## Gallus gallus PPM1G PPM-type phosphatase domain-containing protein

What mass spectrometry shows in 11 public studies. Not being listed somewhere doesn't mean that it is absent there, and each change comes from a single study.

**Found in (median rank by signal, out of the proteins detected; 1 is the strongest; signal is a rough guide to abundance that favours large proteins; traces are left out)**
- bursa of Fabricius (Gallus gallus with Reticuloendotheliosis virus) — rank 740 of 5600 (1 study)
- midbrain — rank 850 of 5800 (1 study)
- DT40 cells — rank 950 of 5100 (2 studies, 600 to 1300)
- embryonic fibroblasts — rank 800 of 2300 (1 study)
- brain — rank 1400 of 6300 (1 study)
- chondrogenic micromass culture — rank 1400 of 5900 (1 study)
- liver — rank 1800 of 3300 (2 studies, 810 to 2800)

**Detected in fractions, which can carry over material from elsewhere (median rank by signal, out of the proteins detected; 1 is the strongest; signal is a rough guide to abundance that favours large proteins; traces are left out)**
- DT40 cells, chromatin — rank 640 of 4200 (1 study)

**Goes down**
- day 15 vs day 1 of chondrogenic culture, in chondrogenic micromass cultures from chicken embryonic limb bud chondroprogenitor cells: 2.8-fold (n=3)
- day 6 vs day 1 of chondrogenic culture, in chondrogenic micromass cultures from chicken embryonic limb bud chondroprogenitor cells: 4-fold (n=3)

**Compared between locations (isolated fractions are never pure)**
- migrasomes (collagen) vs cell body, in Gallus gallus embryo cells: 2-fold lower (n=3)
- migrasomes (trypsin) vs cell body, in Gallus gallus embryo cells: 1.9-fold lower (n=2)

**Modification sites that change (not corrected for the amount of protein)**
- S209 phosphorylation (A0A3Q2UCN9): 4 h incubation at 37.8 °C vs diapause, in chicken embryos (blastoderm): 1.4-fold higher (n=3)